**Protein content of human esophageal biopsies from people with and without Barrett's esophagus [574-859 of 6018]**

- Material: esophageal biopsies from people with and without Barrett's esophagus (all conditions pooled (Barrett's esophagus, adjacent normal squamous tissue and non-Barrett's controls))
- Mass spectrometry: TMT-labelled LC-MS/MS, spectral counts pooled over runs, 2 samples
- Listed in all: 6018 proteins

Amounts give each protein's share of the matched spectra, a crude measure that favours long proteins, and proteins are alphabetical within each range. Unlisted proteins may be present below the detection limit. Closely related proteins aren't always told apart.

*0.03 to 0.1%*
- ABLIM1
- ACAA2
- ACSL3
- ACTR1A
- AK3
- AKR7A3
- ALDOC
- AP1G1
- AP2A1
- AP3B1
- APOA4
- APOH
- ARF5
- ATIC
- ATP6V1A
- BCAS1
- BLVRA
- CAMK2D
- CAPNS1
- CAPZA1
- CAVIN1
- CBR3
- CCDC6
- CDC37
- CDH1
- CHGA
- CLINT1
- CLUH
- CMAS
- CNN3
- COL14A1
- COX5B
- CRYAB
- CSDE1
- CSE1L
- CSNK1A1
- CTSB
- CYB5R1
- CYCS
- DBT
- DDOST
- DDX39B
- DHRS1
- DHX15
- DLAT
- DLG1
- DPYSL2
- DSTN
- DUOX1
- EEF1D
- EFTUD2
- EHD1
- EHD4
- EIF2S1
- EIF2S3
- EIF3E
- EIF4A3
- EIF4B
- EIF4G2
- EIF5B
- EMILIN1
- EPPK1
- ERP29
- ETFA
- FARSB
- FDXR
- FHL1
- FSCN1
- FUBP1
- GATD3
- GKN2
- GLUL
- GSS
- GSTK1
- GSTO1
- HARS1
- HIP1R
- HMGCL
- HMGCS2
- HMGN2
- HP1BP3
- HPGD
- HSPA4L
- IDE
- IMPDH2
- IPO5
- ITGB1
- KIAA1217
- KIF13B
- KLK13
- KRT10
- KRT17
- LAMA5
- LGALS1
- LIMA1
- LMAN2
- LRBA
- LUM
- LYZ
- MANF
- MCCC2
- MYL12A
- NAA15
- NAPRT
- NARS1
- NDUFA10
- NDUFA9
- NDUFS2
- NUCB1
- P0DOX2 (Immunoglobulin alpha-2 heavy chain)
- P0DOX8 (Immunoglobulin lambda-1 light chain)
- PACSIN2
- PAICS
- PALLD
- PDHA1
- PGA3
- PLXNB2
- POF1B
- POR
- PRKAR2A
- PSMA1
- PSMA4
- PSMC2
- PSMC3
- PSMC4
- PSMC5
- PSMD11
- PSME2
- PTGR1
- RAB10
- RAB11B
- RAB2A
- RAB7A
- RAC1
- RAD23B
- RALY
- RBMX
- RCC2
- RDX
- RPL15
- RPL26
- RPL27
- RPL28
- RPL9
- RPLP2
- RPS18
- RPS24
- RPS7
- RTRAF
- S100A6
- SAMD9
- SARS1
- SCIN
- SDHB
- SEC22B
- SEC23B
- SEC24C
- SEPTIN9
- SERPINC1
- SF3B2
- SF3B3
- SLC25A13
- SLC4A1
- SNRNP200
- SNX2
- SRSF1
- SSB
- ST13
- SUCLA2
- SUCLG1
- TES
- TGFBI
- TMOD3
- TMPO
- TPM3
- TPSB2
- TRIM16
- TRIM25
- TUBB
- UACA
- UBR4
- UFL1
- UPF1
- USP5
- USP7
- USP9X
- VAPA
- VDAC3
- WARS1
- XPO1
- YWHAG

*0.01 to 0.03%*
- ABCE1
- ACAT2
- AGL
- ANP32A
- AP2M1
- ARHGDIB
- ASL
- ATL3
- ATP4B
- BLVRB
- CCAR2
- CDC42
- CLTB
- CLU
- CMPK1
- CNP
- COL6A5
- COX6B1
- CPT2
- CRYBG2
- CYB5R3
- DDAH1
- DLST
- DPP3
- DYNLL1
- EIF2A
- EIF2S2
- EIF3D
- EPB41L2
- FAM162A
- FBP1
- FLNC
- FUS
- G3BP1
- GATM
- GOLGA4
- H1-0
- IFI16
- ITGA6
- ITGB4
- IVD
- KNG1
- LAMB1
- MAPK1
- MAPRE1
- MARS1
- MYO1D
- NCCRP1
- NID1
- OTUB1
- PADI1
- PDCD4
- PDXDC1
- PGLS
- PITPNA
- PPP1R12A
- PPP1R13L
- PPP1R7
- PREP
- RPL14
- RPL17
- RPL18
- RPL19
- RPL21
- RPL23
- RPL30
- RPL32
- RPS14
- RPS15A
- RPS17
- RPS5
- RUVBL1
- RUVBL2
- SERPINB4
- SERPINB6
- SH3GL1
- SHMT2
- SLC25A24
- SNX6
- SRP68
- SRP72
- STMN1
- SUB1
- SYNCRIP
- TACSTD2
- TGM2
- TM9SF3
- TOMM70
- TP53I3
- TRAP1
- TSN
- TUBB4B
- UNC45A
- UQCRFS1
- VASP